== Gallus gallus Receptor protein-tyrosine kinase (EPHB3) ==

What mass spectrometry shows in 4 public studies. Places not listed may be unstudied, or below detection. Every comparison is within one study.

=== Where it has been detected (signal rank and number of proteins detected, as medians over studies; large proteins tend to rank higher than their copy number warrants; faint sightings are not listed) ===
midbrain	rank 2600 of 5800 (1 study)
brain	rank 4000 of 6300 (1 study)
chondrogenic micromass culture	rank 4000 of 5900 (1 study)

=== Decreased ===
chondrogenic micromass cultures from chicken embryonic limb bud chondroprogenitor cells | day 15 vs day 1 of chondrogenic culture | 2.2x (n=3)

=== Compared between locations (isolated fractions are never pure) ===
Gallus gallus embryo cells | migrasomes (collagen) vs cell body | 2.5x higher (n=3)